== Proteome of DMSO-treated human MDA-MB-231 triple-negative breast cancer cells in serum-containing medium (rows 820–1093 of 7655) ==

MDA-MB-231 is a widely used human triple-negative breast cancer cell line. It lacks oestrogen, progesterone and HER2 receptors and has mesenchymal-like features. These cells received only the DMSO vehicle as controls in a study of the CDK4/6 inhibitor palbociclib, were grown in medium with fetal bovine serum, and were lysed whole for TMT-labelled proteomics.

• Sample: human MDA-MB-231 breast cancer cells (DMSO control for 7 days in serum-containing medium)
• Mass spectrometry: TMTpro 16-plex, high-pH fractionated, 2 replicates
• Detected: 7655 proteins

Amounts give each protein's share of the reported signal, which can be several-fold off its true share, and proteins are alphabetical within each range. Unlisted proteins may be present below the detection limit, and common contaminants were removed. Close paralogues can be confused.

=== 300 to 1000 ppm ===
Isocitrate dehydrogenase [NADP] cytoplasmic (IDH1); Kinesin-like protein KIF2C (KIF2C); Mini-chromosome maintenance complex-binding protein (MCMBP); Glycylpeptide N-tetradecanoyltransferase 1 (NMT1); Platelet-activating factor acetylhydrolase IB subunit beta (PAFAH1B1); Serine/threonine-protein kinase PAK 2 (PAK2); DNA-directed RNA polymerase II subunit RPB2 (POLR2B); Proteasome subunit alpha type-5 (PSMA5); Rab3 GTPase-activating protein non-catalytic subunit (RAB3GAP2); mRNA export factor RAE1 (RAE1); Replication factor C subunit 5 (RFC5); Large ribosomal subunit protein uL6 (RPL9); Small ribosomal subunit protein eS17 (RPS17); RRP15-like protein (RRP15); Symplekin (SYMPK); Cdc42-interacting protein 4 (TRIP10).

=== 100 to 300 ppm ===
ATP-binding cassette sub-family D member 3 (ABCD3); ATP-binding cassette sub-family F member 3 (ABCF3); Medium-chain specific acyl-CoA dehydrogenase, mitochondrial (ACADM); Aconitate hydratase, mitochondrial (ACO2); Cytosolic acyl coenzyme A thioester hydrolase (ACOT7); Actin, alpha cardiac muscle 1 (ACTC1); Adhesion G protein-coupled receptor E5 (ADGRE5); Proteasomal ubiquitin receptor ADRM1 (ADRM1); Adenylosuccinate lyase (ADSL); Glycogen debranching enzyme (AGL); Aminoacyl tRNA synthase complex-interacting multifunctional protein 1 (AIMP1); Aminoacyl tRNA synthase complex-interacting multifunctional protein 2 (AIMP2); AH receptor-interacting protein (AIP); Adenylate kinase 2, mitochondrial (AK2); THO complex subunit 4 (ALYREF); Acidic leucine-rich nuclear phosphoprotein 32 family member B (ANP32B); Annexin A7 (ANXA7).
AP-2 complex subunit mu (AP2M1); Acylamino-acid-releasing enzyme (APEH); Rho GDP-dissociation inhibitor 1 (ARHGDIA); Actin-related protein 2/3 complex subunit 1A (ARPC1A); Actin-related protein 2/3 complex subunit 1B (ARPC1B); Actin-related protein 2/3 complex subunit 2 (ARPC2); Activating signal cointegrator 1 complex subunit 3 (ASCC3); Asparagine synthetase [glutamine-hydrolyzing] (ASNS); Atlastin-3 (ATL3); Ataxin-10 (ATXN10); BAG family molecular chaperone regulator 3 (BAG3); Bleomycin hydrolase (BLMH); Ribosome biogenesis protein BMS1 homolog (BMS1); Ribosome biogenesis protein BOP1 (BOP1); Ribosome biogenesis protein BRX1 homolog (BRIX1); Bystin (BYSL); Calumenin (CALU).
Calpain small subunit 1 (CAPNS1); Chromobox protein homolog 5 (CBX5); Coiled-coil domain-containing protein 6 (CCDC6); CCN family member 1 (CCN1); Cell division cycle protein 27 homolog (CDC27); Cell division control protein 42 homolog (CDC42); CCAAT/enhancer-binding protein zeta (CEBPZ); CUGBP Elav-like family member 1 (CELF1); Cyclic GMP-AMP synthase (CGAS); MICOS complex subunit MIC19 (CHCHD3); Anamorsin (CIAPIN1); Cytoskeleton-associated protein 2 (CKAP2); Creatine kinase B-type (CKB); CLIP-associating protein 2 (CLASP2); ATP-dependent clpX-like chaperone, mitochondrial (CLPX); Cytosolic non-specific dipeptidase (CNDP2); COP9 signalosome complex subunit 4 (COPS4).
Copine-3 (CPNE3); Cysteine and glycine-rich protein 1 (CSRP1); Cleavage stimulation factor subunit 3 (CSTF3); CTP synthase 1 (CTPS1); Drebrin (DBN1); N(G),N(G)-dimethylarginine dimethylaminohydrolase 1 (DDAH1); ATP-dependent RNA helicase DDX42 (DDX42); ATP-dependent RNA helicase DDX50 (DDX50); Probable ATP-dependent RNA helicase DDX6 (DDX6); ATP-dependent RNA helicase DHX29 (DHX29); Death-inducer obliterator 1 (DIDO1); Dihydrolipoyllysine-residue acetyltransferase component of pyruvate dehydrogenase complex, mitochondrial (DLAT); DnaJ homolog subfamily B member 6 (DNAJB6); DnaJ homolog subfamily C member 13 (DNAJC13); Dynamin-2 (DNM2); Deoxynucleotidyltransferase terminal-interacting protein 2 (DNTTIP2); Dedicator of cytokinesis protein 7 (DOCK7).
Dipeptidyl peptidase 3 (DPP3); Desmoplakin (DSP); Deoxyuridine 5'-triphosphate nucleotidohydrolase, mitochondrial (DUT); Probable rRNA-processing protein EBP2 (EBNA1BP2); Delta(3,5)-Delta(2,4)-dienoyl-CoA isomerase, mitochondrial (ECH1); EH domain-containing protein 4 (EHD4); Eukaryotic translation initiation factor 1A, X-chromosomal (EIF1AX); Interferon-induced, double-stranded RNA-activated protein kinase (EIF2AK2); Eukaryotic translation initiation factor 4 gamma 3 (EIF4G3); Eukaryotic translation initiation factor 4H (EIF4H); Eukaryotic translation initiation factor 5A-1 (EIF5A); Eukaryotic translation initiation factor 6 (EIF6); ER membrane protein complex subunit 1 (EMC1); Echinoderm microtubule-associated protein-like 4 (EML4); Ectonucleotide pyrophosphatase/phosphodiesterase family member 1 (ENPP1); Epidermal growth factor receptor kinase substrate 8-like protein 2 (EPS8L2); Endoplasmic reticulum aminopeptidase 1 (ERAP1).
Enhancer of rudimentary homolog (ERH); ESF1 homolog (ESF1); Fatty acid-binding protein 5 (FABP5); Protein FAM50A (FAM50A); Phenylalanine--tRNA ligase beta subunit (FARSB); FH1/FH2 domain-containing protein 1 (FHOD1); Formin-like protein 1 (FMNL1); RNA-binding protein FXR2 (FXR2); GTPase-activating protein and VPS9 domain-containing protein 1 (GAPVD1); Glutamine--fructose-6-phosphate aminotransferase [isomerizing] 1 (GFPT1); Golgi apparatus protein 1 (GLG1); Glutaminase kidney isoform, mitochondrial (GLS); Bifunctional UDP-N-acetylglucosamine 2-epimerase/N-acetylmannosamine kinase (GNE); Aspartate aminotransferase, cytoplasmic (GOT1); G patch domain-containing protein 4 (GPATCH4); Glycerol-3-phosphate dehydrogenase, mitochondrial (GPD2); GrpE protein homolog 1, mitochondrial (GRPEL1).
Glutathione synthetase (GSS); General transcription factor IIF subunit 2 (GTF2F2); Histone deacetylase 1 (HDAC1); Probable E3 ubiquitin-protein ligase HERC4 (HERC4); Hepatocyte growth factor-regulated tyrosine kinase substrate (HGS); High mobility group protein B3 (HMGB3); Non-histone chromosomal protein HMG-14 (HMGN1); Heme oxygenase 2 (HMOX2); Heterogeneous nuclear ribonucleoprotein A0 (HNRNPA0); Heterogeneous nuclear ribonucleoprotein H (HNRNPH1); Hypoxanthine-guanine phosphoribosyltransferase (HPRT1); Isocitrate dehydrogenase [NAD] subunit alpha, mitochondrial (IDH3A); Inverted formin-2 (INF2); Importin-9 (IPO9); Ras GTPase-activating-like protein IQGAP3 (IQGAP3); Integrin alpha-2 (ITGA2); Integrin beta-4 (ITGB4).
KH domain-containing, RNA-binding, signal transduction-associated protein 1 (KHDRBS1); Chromosome-associated kinesin KIF4A (KIF4A); Kinesin light chain 2 (KLC2); Kinetochore-associated protein 1 (KNTC1); Protein KRI1 homolog (KRI1); Laminin subunit beta-3 (LAMB3); Delta(14)-sterol reductase LBR (LBR); Protein ERGIC-53 (LMAN1); Lon protease homolog, mitochondrial (LONP1); Putative RNA-binding protein Luc7-like 2 (LUC7L2); MAP7 domain-containing protein 1 (MAP7D1); MMS19 nucleotide excision repair protein homolog (MMS19); Myosin phosphatase Rho-interacting protein (MPRIP); Small ribosomal subunit protein mS22 (MRPS22); E3 ubiquitin-protein ligase MYCBP2 (MYCBP2); Unconventional myosin-XVIIIa (MYO18A); Unconventional myosin-IXb (MYO9B).
N-alpha-acetyltransferase 25, NatB auxiliary subunit (NAA25); N-alpha-acetyltransferase 50 (NAA50); Nucleosome assembly protein 1-like 4 (NAP1L4); NADH-ubiquinone oxidoreductase 75 kDa subunit, mitochondrial (NDUFS1); Ribosome quality control complex subunit NEMF (NEMF); Nestin (NES); Omega-amidase NIT2 (NIT2); Nucleoside diphosphate kinase B (NME2); Nucleolar complex protein 2 homolog (NOC2L); Nucleolar protein 11 (NOL11); Nucleolar protein 6 (NOL6); Nardilysin (NRDC); Sterol-4-alpha-carboxylate 3-dehydrogenase, decarboxylating (NSDHL); NSFL1 cofactor p47 (NSFL1C); Nucleobindin-1 (NUCB1); Nuclear ubiquitous casein and cyclin-dependent kinase substrate 1 (NUCKS1); Cleavage and polyadenylation specificity factor subunit 5 (NUDT21).
Kinetochore protein Nuf2 (NUF2); FMR1-interacting protein NUFIP2 (NUFIP2); Nuclear pore complex protein Nup133 (NUP133); Nuclear pore complex protein Nup50 (NUP50); Ornithine aminotransferase, mitochondrial (OAT); Oxysterol-binding protein 1 (OSBP); Oxysterol-binding protein-related protein 8 (OSBPL8); Lymphokine-activated killer T-cell-originated protein kinase (PBK); Protein-L-isoaspartate(D-aspartate) O-methyltransferase (PCMT1); PEST proteolytic signal-containing nuclear protein (PCNP); 28 kDa heat- and acid-stable phosphoprotein (PDAP1); Programmed cell death protein 5 (PDCD5); PDZ and LIM domain protein 1 (PDLIM1); PDZ and LIM domain protein 7 (PDLIM7); Phosphatidylethanolamine-binding protein 1 (PEBP1); Prefoldin subunit 2 (PFDN2); Prefoldin subunit 5 (PFDN5).
Prefoldin subunit 6 (PFDN6); Phosphopentomutase (PGM2); D-3-phosphoglycerate dehydrogenase (PHGDH); Serine/threonine-protein kinase N2 (PKN2); 1-phosphatidylinositol 4,5-bisphosphate phosphodiesterase beta-3 (PLCB3); Perilipin-3 (PLIN3); Polyribonucleotide nucleotidyltransferase 1, mitochondrial (PNPT1); DNA polymerase delta catalytic subunit (POLD1); DNA-directed RNA polymerase I subunit RPA1 (POLR1A); Peptidyl-prolyl cis-trans isomerase H (PPIH); Protein phosphatase methylesterase 1 (PPME1); Serine/threonine-protein phosphatase 6 regulatory subunit 3 (PPP6R3); cAMP-dependent protein kinase type I-alpha regulatory subunit (PRKAR1A); Serine/threonine-protein kinase PRP4 homolog (PRP4K); U4/U6 small nuclear ribonucleoprotein Prp31 (PRPF31); U4/U6 small nuclear ribonucleoprotein Prp4 (PRPF4); 26S proteasome non-ATPase regulatory subunit 9 (PSMD9).
Proteasome activator complex subunit 2 (PSME2); Ras-related protein Rab-10 (RAB10); RNA-binding protein 12 (RBM12); Pre-mRNA-splicing factor RBM22 (RBM22); Reticulocalbin-1 (RCN1); Replication factor C subunit 2 (RFC2); Chaperone Ric-8A (RIC8A); E3 ubiquitin-protein ligase BRE1A (RNF20); mRNA cap guanine-N(7) methyltransferase (RNMT); RNA-binding protein RO60 (RO60); RNA polymerase II-associated protein 3 (RPAP3); Large ribosomal subunit protein uL15 (RPL27A); Large ribosomal subunit protein eL32 (RPL32); Small ribosomal subunit protein eS24 (RPS24); Ribonucleoside-diphosphate reductase subunit M2 (RRM2); RNA polymerase-associated protein RTF1 homolog (RTF1); Protein S100-A11 (S100A11).
SAP domain-containing ribonucleoprotein (SARNP); Serine--tRNA ligase, cytoplasmic (SARS1); Succinate dehydrogenase [ubiquinone] iron-sulfur subunit, mitochondrial (SDHB); Translocation protein SEC63 homolog (SEC63); Splicing factor 1 (SF1); SH3 domain-containing kinase-binding protein 1 (SH3KBP1); Neutral amino acid transporter B(0) (SLC1A5); Kanadaptin (SLC4A1AP); Small acidic protein (SMAP); SWI/SNF-related matrix-associated actin-dependent regulator of chromatin subfamily A member 1 (SMARCA1); SWI/SNF-related matrix-associated actin-dependent regulator of chromatin subfamily A member 4 (SMARCA4); SWI/SNF complex subunit SMARCC2 (SMARCC2); Spermine synthase (SMS); NHP2-like protein 1 (SNU13); SNW domain-containing protein 1 (SNW1); Sorting nexin-2 (SNX2); Superoxide dismutase [Cu-Zn] (SOD1).
Cytospin-A (SPECC1L); Signal recognition particle receptor subunit alpha (SRPRA); Serine/arginine repetitive matrix protein 1 (SRRM1); Serine/arginine-rich splicing factor 9 (SRSF9); Cohesin subunit SA-2 (STAG2); Signal transducer and activator of transcription 3 (STAT3); Stomatin-like protein 2, mitochondrial (STOML2); Dolichyl-diphosphooligosaccharide--protein glycosyltransferase subunit STT3A (STT3A); Transcription elongation factor SPT6 (SUPT6H); Tubulin-specific chaperone A (TBCA); Tubulin-specific chaperone E (TBCE); Transducin beta-like protein 3 (TBL3); Transcription elongation factor A protein 1 (TCEA1); Transcription factor A, mitochondrial (TFAM); THO complex subunit 1 (THOC1); Tight junction protein 1 (TJP1); Tropomodulin-3 (TMOD3).
Thioredoxin-related transmembrane protein 1 (TMX1); 182 kDa tankyrase-1-binding protein (TNKS1BP1); TP53-binding protein 1 (TP53BP1); E3 ubiquitin/ISG15 ligase TRIM25 (TRIM25); tRNA methyltransferase 10 homolog C (TRMT10C); Tetratricopeptide repeat protein 1 (TTC1); Splicing factor U2AF 35 kDa subunit (U2AF1); Ubiquitin-conjugating enzyme E2 N (UBE2N); E3 ubiquitin-protein ligase UBR5 (UBR5); UDP-glucose:glycoprotein glucosyltransferase 1 (UGGT1); Cytochrome b-c1 complex subunit 1, mitochondrial (UQCRC1); Tryptophan--tRNA ligase, cytoplasmic (WARS1); Ribosome biogenesis protein WDR12 (WDR12); WD repeat-containing protein 3 (WDR3); WD repeat-containing protein 44 (WDR44); Y-box-binding protein 1 (YBX1); 14-3-3 protein gamma (YWHAG).
Zinc finger CCCH domain-containing protein 14 (ZC3H14); Zinc finger CCCH-type antiviral protein 1 (ZC3HAV1); Zinc finger Ran-binding domain-containing protein 2 (ZRANB2).